**MFAP1 Microfibrillar-associated protein 1, Gallus gallus [R4GGG5]**

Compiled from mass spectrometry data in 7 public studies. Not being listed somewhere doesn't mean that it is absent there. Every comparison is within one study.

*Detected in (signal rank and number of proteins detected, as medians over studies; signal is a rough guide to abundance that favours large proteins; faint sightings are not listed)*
• bursa of Fabricius (Gallus gallus with Reticuloendotheliosis virus) [no. 1000 of 5600 (1 study)]
• DT40 cells [no. 1700 of 5100 (2 studies, 1500 to 1900)]
• chondrogenic micromass culture [no. 2300 of 5900 (1 study)]
• midbrain [no. 2500 of 5800 (1 study)]
• brain [no. 3700 of 6300 (1 study)]

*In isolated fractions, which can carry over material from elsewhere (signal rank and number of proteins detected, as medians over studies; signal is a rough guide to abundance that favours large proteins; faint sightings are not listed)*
• DT40 cells, chromatin [no. 570 of 4200 (1 study)]

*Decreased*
• chondrogenic micromass cultures from chicken embryonic limb bud chondroprogenitor cells; day 15 vs day 1 of chondrogenic culture: 2x (n=3)

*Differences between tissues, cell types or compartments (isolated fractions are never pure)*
• Gallus gallus embryo cells; migrasomes (collagen) vs cell body: 2.8x lower (n=3)
• Gallus gallus embryo cells; migrasomes (trypsin) vs cell body: 3x lower (n=2)